## Homo sapiens HOMER3 Homer protein homolog 3 (entries 1 to 227 of 454)

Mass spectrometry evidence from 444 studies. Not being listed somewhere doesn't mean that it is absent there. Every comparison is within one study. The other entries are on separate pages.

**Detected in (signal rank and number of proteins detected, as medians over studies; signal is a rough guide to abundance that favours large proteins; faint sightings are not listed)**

- Purkinje cells; no. 120 of 3400 (1 study)
- soleus muscle; no. 310 of 5800 (1 study)
- spleen; no. 500 of 3200 (1 study)
- cerebellum; no. 840 of 3700 (5 studies, 510 to 1100)
- cardiac endothelial cells; no. 1300 of 8400 (1 study)
- kidney endothelial cells; no. 1400 of 8500 (1 study)
- lung endothelial cells; no. 1400 of 8500 (1 study)
- ML-2 cells; no. 1200 of 5800 (1 study)
- bronchial epithelial cells (Homo sapiens with Severe acute respiratory syndrome coronavirus 2); no. 1200 of 5400 (1 study)
- brain endothelial cells; no. 1600 of 8500 (1 study)
- bronchial epithelial cells (Homo sapiens with Severe acute respiratory syndrome-related coronavirus); no. 1300 of 5400 (1 study)
- endothelial colony forming cells; no. 1600 of 8300 (1 study)
- aortic endothelial cells; no. 1400 of 6100 (2 studies, 1000 to 1800)
- liver endothelial cells; no. 1600 of 8400 (1 study)
- coronary artery endothelial cells; no. 1200 of 4700 (3 studies, 990 to 2100)
- iPSC-derived dopaminergic neurons; no. 1700 of 8800 (1 study)
- blood outgrowth endothelial cells; no. 1700 of 8300 (1 study)
- urothelial cells (Homo sapiens with BK polyomavirus); no. 1600 of 7500 (1 study)
- iPSC-derived retinal pigment epithelium; no. 1700 of 7600 (1 study)
- urothelial cells; no. 1700 of 7500 (1 study)
- NCI-H929 cells; no. 1800 of 8500 (1 study)
- brain microvascular endothelial cells; no. 1400 of 4900 (5 studies, 1300 to 2700)
- myotubes; no. 1300 of 3700 (2 studies, 1200 to 1300)
- HFFF-TERT fibroblasts (Homo sapiens with Vaccinia virus); no. 1700 of 6900 (2 studies, 1500 to 2000)
- lung microvascular endothelial cells; no. 1400 of 4600 (1 study)
- endothelial cells; no. 1400 of 4300 (1 study)
- THP-1 macrophages (Homo sapiens with Vaccinia virus); no. 1800 of 7200 (1 study)
- dermal lymphatic endothelial cells; no. 1500 of 4600 (1 study)
- HFFF-TERT fibroblasts (Homo sapiens with human cytomegalovirus); no. 1800 of 7300 (1 study)
- HFFF-TERT fibroblasts; no. 1800 of 6900 (2 studies, 1500 to 2100)
- internal thoracic artery endothelial cells; no. 1200 of 3000 (1 study)
- MDA-MB-468 cells; no. 1800 of 6700 (3 studies, 1600 to 2700)
- bronchial epithelial cells; no. 1500 of 4600 (2 studies, 1200 to 1800)
- PL-21 cells; no. 1700 of 5700 (1 study)
- KARPAS-45 cells; no. 1300 of 3400 (1 study)
- mesangial cells; no. 1900 of 6800 (1 study)
- U1 cells (Homo sapiens with Human immunodeficiency virus 1); no. 1900 of 6400 (1 study)
- A-498 cells; no. 2000 of 7400 (1 study)
- OCI cells; no. 1300 of 2600 (1 study)
- 1321N1 cells; no. 2600 of 11000 (1 study)
- SCC61 cells; no. 1400 of 3300 (1 study)
- SeAx cells; no. 1500 of 3500 (1 study)
- foreskin fibroblasts; no. 2100 of 7200 (1 study)
- mesenchymal stem cells; no. 2100 of 6900 (2 studies, 1900 to 2300)
- HGEK-16 gingival keratinocytes (Homo sapiens with Aggregatibacter aphrophilus with Aggregatibacter actinomycetemcomitans); no. 1400 of 3300 (1 study)
- SK-OV-3 cells; no. 1300 of 2800 (2 studies, 630 to 2100)
- HFFF2 cells; no. 2100 of 6700 (1 study)
- HGEK-16 gingival keratinocytes (Homo sapiens with Aggregatibacter aphrophilus); no. 1500 of 3300 (1 study)
- skin fibroblasts; no. 1700 of 4300 (4 studies, 1400 to 2400)
- NB4 cells; no. 2000 of 6000 (1 study)
- dermal microvascular endothelial cells; no. 2200 of 6700 (2 studies, 1300 to 3100)
- HGEK-16 gingival keratinocytes; no. 1500 of 3100 (1 study)
- MEL202 R625G-DEG cells; no. 2400 of 7900 (1 study)
- iPSC-derived astrocytes (Homo sapiens with JC polyomavirus); no. 2400 of 7600 (1 study)
- TIG-3 cells; no. 2200 of 6700 (1 study)
- ARPE-19 cells; no. 2500 of 8300 (1 study)
- HPB-ALL cells; no. 1500 of 3200 (1 study)
- SQ20B cells; no. 1600 of 3200 (1 study)
- skeletal muscle; no. 1900 of 4700 (3 studies, 260 to 2300)
- bone marrow plasma cells; no. 1800 of 4400 (2 studies, 1700 to 1900)
- U937 cells; no. 2000 of 5400 (6 studies, 1000 to 2500)
- organotypic epidermis; no. 2300 of 6700 (1 study)
- umbilical vein endothelial cells; no. 2100 of 5900 (3 studies, 1900 to 2600)
- SU-DIPGXIII cells; no. 1400 of 2600 (1 study)
- limbal epithelial stem cells; no. 1800 of 4100 (1 study)
- IMR-90 cells; no. 2400 of 7500 (1 study)
- HGEK-16 gingival keratinocytes (Homo sapiens with Aggregatibacter actinomycetemcomitans); no. 1600 of 3300 (1 study)
- skull; no. 2000 of 5100 (1 study)
- HFFF2 cells (Homo sapiens with Human betaherpesvirus 5); no. 2300 of 6800 (1 study)
- BJ-5ta cells; no. 2300 of 6400 (1 study)
- motor cortex; no. 1600 of 3000 (1 study)
- SK-MEL-2 cells; no. 2300 of 6600 (1 study)
- Kasumi-1 cells; no. 2100 of 5000 (2 studies, 1300 to 2800)
- low-grade serous ovarian carcinoma cell lines; no. 2100 of 5500 (1 study)
- PLB-985 cells; no. 2200 of 5900 (1 study)
- JSQ-3 cells; no. 1700 of 3300 (1 study)
- HUVEC; no. 2300 of 6300 (6 studies, 1400 to 2900)
- retinal pigment epithelium; no. 2500 of 7100 (1 study)
- HCA2 fibroblasts; no. 1300 of 2000 (1 study)
- mammary epithelial and breast cancer cell lines; no. 2000 of 4300 (1 study)
- hippocampus; no. 2100 of 4700 (2 studies, 2000 to 2200)
- N/TERT-1 keratinocytes; no. 2500 of 6900 (1 study)
- OKF6/TERT1 cells; no. 2000 of 4100 (1 study)
- BT-549 cells; no. 2500 of 7000 (3 studies, 1700 to 3000)
- hTERT RPE-1 cells; no. 2600 of 7100 (3 studies, 1800 to 3400)
- MRC-5 cells (Homo sapiens with Simian adenovirus Y25 with Severe acute respiratory syndrome coronavirus 2); no. 2300 of 5900 (1 study)
- NCI-H1975 cells; no. 2700 of 7900 (1 study)
- SNU-423 cells; no. 2500 of 6600 (1 study)
- CHME3 cells; no. 1900 of 3800 (1 study)
- breast tumor; no. 2400 of 5800 (2 studies, 2000 to 2700)
- differentiated neural progenitor cells; no. 2400 of 5900 (1 study)
- iPSC-derived neural cells; no. 2800 of 8300 (1 study)
- meibomian gland carcinoma cells; no. 1900 of 3800 (1 study)
- liver sinusoidal endothelial cells; no. 2600 of 6800 (1 study)
- thoracic aorta; no. 2600 of 6800 (1 study)
- BT-20 cells; no. 2500 of 6000 (2 studies, 2400 to 2500)
- OCI-AML3 cells; no. 2500 of 6000 (1 study)
- fibroblasts (Homo sapiens with human cytomegalovirus); no. 2600 of 6600 (1 study)
- luminal progenitor cells; no. 2500 of 5800 (1 study)
- HFFF-TERT fibroblasts (Homo sapiens with Human betaherpesvirus 5); no. 2700 of 7000 (2 studies, 2300 to 3100)
- CA1 region of hippocampus; no. 2400 of 5300 (1 study)
- renal proximal tubular epithelial cells; no. 2800 of 7500 (1 study)
- keratinocytes; no. 2100 of 4100 (6 studies, 1400 to 3000)
- bone marrow stromal stem cells; no. 2000 of 3700 (1 study)
- OCI-AML2 cells; no. 2200 of 4400 (2 studies, 1800 to 2600)
- renal proximal tubular epithelial cells (Homo sapiens with BK polyomavirus); no. 2900 of 7500 (1 study)
- Hs 578T cells; no. 2500 of 5600 (2 studies, 1400 to 3500)
- MM.1S cells; no. 2500 of 5900 (7 studies, 1700 to 3100)
- MOLM-13 cells; no. 2900 of 7600 (2 studies, 2100 to 3700)
- MRC-5 cells; no. 2300 of 4700 (2 studies, 2000 to 2500)
- LOUCY cells; no. 2000 of 3600 (1 study)
- EOL-1 cells; no. 2600 of 5900 (1 study)
- kidney tubular epithelial cells; no. 3200 of 9200 (1 study)
- MD55A3 cells; no. 2900 of 7700 (1 study)
- SK-N-SH cells (Homo sapiens with Severe acute respiratory syndrome coronavirus 2); no. 2300 of 4600 (1 study)
- skin organoid epidermis; no. 2800 of 7100 (1 study)
- THP-1 macrophages; no. 2500 of 5500 (5 studies, 1700 to 2800)
- T24 cells; no. 3000 of 7700 (2 studies, 2000 to 4000)
- AMO-1 cells; no. 2100 of 3900 (2 studies, 1700 to 2500)
- iPSC-derived neuronal cells; no. 3000 of 7600 (1 study)
- AML cells; no. 2700 of 6300 (2 studies, 1700 to 3700)
- THP-1 cells; no. 2700 of 6000 (11 studies, middle half 2500 to 2800)
- A375 cells; no. 3000 of 7400 (6 studies, 2800 to 3500)
- Mono-Mac-6 cells; no. 2700 of 6000 (1 study)
- lentoid bodies; no. 3200 of 8700 (1 study)
- HK-2 cells (Homo sapiens with Severe acute respiratory syndrome coronavirus 2); no. 2300 of 4300 (1 study)
- dental pulp stem cells; no. 2300 of 4400 (1 study)
- LP-1 cells; no. 3200 of 8100 (1 study)
- valve interstitial cells; no. 3100 of 7600 (1 study)
- OCI-AML5 cells; no. 2700 of 5900 (1 study)
- SK-MEL-147 cells; no. 3200 of 8000 (1 study)
- iPSC-derived neurons; no. 3000 of 7400 (4 studies, 1600 to 4300)
- cortical organoids; no. 2500 of 4800 (1 study)
- BT40 cells; no. 2400 of 4600 (1 study)
- neutrophils; no. 2500 of 5000 (1 study)
- N/TERT keratinocytes; no. 2500 of 4700 (1 study)
- 1BR3-hTERT cells; no. 3100 of 7400 (1 study)
- synovial membrane; no. 3000 of 7000 (1 study)
- A431 cells; no. 3200 of 7900 (3 studies, 3000 to 3300)
- double-positive cells; no. 2700 of 5800 (1 study)
- glioblastoma primary cells; no. 2000 of 3200 (1 study)
- embryoid bodies; no. 3100 of 7200 (1 study)
- NLF cells; no. 2200 of 3600 (1 study)
- brain organoids (Homo sapiens with Oropouche virus); no. 2600 of 5200 (1 study)
- neural progenitor cells; no. 3100 of 7300 (3 studies, 2800 to 3300)
- iPSC-derived macrophages; no. 3100 of 7200 (2 studies, 2800 to 3400)
- HT-1080 cells; no. 3300 of 8200 (3 studies, 2900 to 4000)
- Huh7 cells (Homo sapiens with MERS coronavirus); no. 3000 of 6900 (1 study)
- RPE1 cells; no. 2500 of 4600 (3 studies, 1500 to 2600)
- QH cells; no. 2200 of 3500 (1 study)
- MCF7 cells; no. 2900 of 6400 (9 studies, middle half 2400 to 4400)
- HaCaT cells; no. 2800 of 5800 (3 studies, 1700 to 3600)
- HaCaT cells (Homo sapiens with Human alphaherpesvirus 1); no. 2800 of 5800 (1 study)
- Panc 10.05 cells; no. 2700 of 5500 (1 study)
- fibroblasts; no. 3200 of 7300 (3 studies, 2000 to 4100)
- K029A cells; no. 2900 of 6300 (1 study)
- MDA-MB-231 cells; no. 3000 of 6400 (15 studies, middle half 2700 to 3800)
- kidney; no. 2700 of 5400 (2 studies, 2400 to 3100)
- iPSC-derived astrocytes; no. 3100 of 6900 (3 studies, 3000 to 3300)
- Calu-3 cells (Homo sapiens with Severe acute respiratory syndrome coronavirus 2); no. 3200 of 7400 (1 study)
- GSC456 glioblastoma stem cells; no. 3100 of 7000 (1 study)
- monocytes; no. 2300 of 3900 (1 study)
- MM6 cells; no. 2900 of 5900 (1 study)
- glioma stem cells; no. 3500 of 8500 (2 studies, 2900 to 4000)
- neural stem cells; no. 3500 of 8400 (2 studies, 3300 to 3700)
- BLM cells; no. 3300 of 7700 (1 study)
- neurons; no. 2900 of 5800 (1 study)
- RKO cells; no. 3200 of 7000 (3 studies, 2200 to 3200)
- fibroblasts (Homo sapiens with Murine respirovirus); no. 3300 of 7300 (1 study)
- iPSC-derived midbrain dopaminergic neurons; no. 3100 of 6800 (2 studies, 2900 to 3400)
- pluripotent stem cell-derived neurons; no. 2400 of 4100 (1 study)
- skeletal muscle myotubes; no. 2200 of 3400 (2 studies, 2100 to 2400)
- AC16 cells (Homo sapiens with Severe acute respiratory syndrome coronavirus 2); no. 2600 of 4400 (1 study)
- induced neurons; no. 3400 of 7600 (3 studies, 820 to 3900)
- vertebra; no. 2900 of 5700 (1 study)
- HFF-1 cells; no. 3300 of 7200 (2 studies, 3100 to 3500)
- MCF7 and T47D cells; no. 3400 of 7400 (1 study)
- T47D cells; no. 3300 of 6900 (1 study)
- temporal lobe; no. 2400 of 3800 (1 study)
- fibroblasts (Homo sapiens with Human betaherpesvirus 5); no. 3300 of 6900 (1 study)
- ME-1 cells; no. 3000 of 5800 (1 study)
- leukemic stem/progenitor cells; no. 3500 of 7800 (1 study)
- DAOY cells; no. 3300 of 7000 (1 study)
- dermal fibroblasts; no. 3100 of 5800 (6 studies, 1200 to 4500)
- DKFZ-BT40 cells; no. 3000 of 5600 (1 study)
- NCI-H1568 cells; no. 3400 of 7200 (1 study)
- kidney tubulointerstitium; no. 3300 of 6800 (1 study)
- pancreatic stellate cells; no. 2600 of 4200 (1 study)
- prefrontal cortex; no. 3700 of 8500 (1 study)
- coronary artery smooth muscle cells; no. 2500 of 3700 (2 studies, 2300 to 2600)
- LX-2 cells; no. 3500 of 7300 (2 studies, 2600 to 4400)
- MCF10A cells; no. 3400 of 6800 (4 studies, 3300 to 3500)
- bone marrow mesenchymal stem cells; no. 3100 of 5500 (2 studies, 2700 to 3500)
- OPM-2 cells; no. 3700 of 8100 (1 study)
- OVSAHO cells; no. 2900 of 5000 (1 study)
- Hep3B2.1-7 cells; no. 3400 of 6600 (1 study)
- HT-29 cells; no. 3600 of 7500 (1 study)
- monocyte-derived macrophages; no. 3200 of 5800 (3 studies, 3200 to 4000)
- A375R cells; no. 3200 of 5600 (1 study)
- 451Lu cells; no. 2700 of 4000 (1 study)
- medulloblastoma; no. 3800 of 8200 (1 study)
- HMy2.C1R cells; no. 3700 of 7700 (1 study)
- medulloblastoma tumor; no. 3900 of 8300 (1 study)
- mammary xenograft tumor (Homo sapiens with Mus musculus); no. 3800 of 8100 (1 study)
- gingival fibroblasts (Homo sapiens with Human alphaherpesvirus 1); no. 3100 of 5200 (1 study)
- MV4-11 cells; no. 3500 of 6700 (5 studies, 2800 to 4800)
- embryonic stem cells; no. 4100 of 9000 (3 studies, 3900 to 5000)
- HCT116 cells; no. 3800 of 7600 (8 studies, middle half 3300 to 4800)
- NB1 cells; no. 3900 of 8300 (2 studies, 3700 to 4200)
- THP-1 cells (Homo sapiens with Semliki Forest virus); no. 3000 of 4900 (1 study)
- U2OS cells; no. 3800 of 7800 (6 studies, 2200 to 4300)
- JJN-3 cells; no. 4000 of 8400 (1 study)
- microglia; no. 3700 of 7200 (1 study)
- lung; no. 4300 of 9800 (2 studies, 3900 to 4700)
- KGN cells; no. 2900 of 4600 (2 studies, 2600 to 3200)
- A549 cells; no. 3800 of 7700 (8 studies, middle half 3400 to 4100)
- cerebral organoids; no. 3800 of 7500 (3 studies, 2400 to 5000)
- osteosarcoma cells; no. 3700 of 7100 (1 study)
- PEO1 cells; no. 3500 of 6300 (1 study)
- Huh7 cells (Homo sapiens with SARS coronavirus); no. 3600 of 6500 (1 study)
- GAMG cells; no. 3600 of 6600 (1 study)
- melanoma; no. 3500 of 6100 (2 studies, 3200 to 3700)
- HMC3 cells; no. 4000 of 8100 (2 studies, 4000 to 4100)
- SKM-1 cells; no. 3500 of 6000 (1 study)
- giant cell tumor of bone cells; no. 3800 of 7000 (1 study)
- LPS141 cells; no. 3700 of 6600 (1 study)
- SKOV3-IP1 cells; no. 3600 of 6300 (1 study)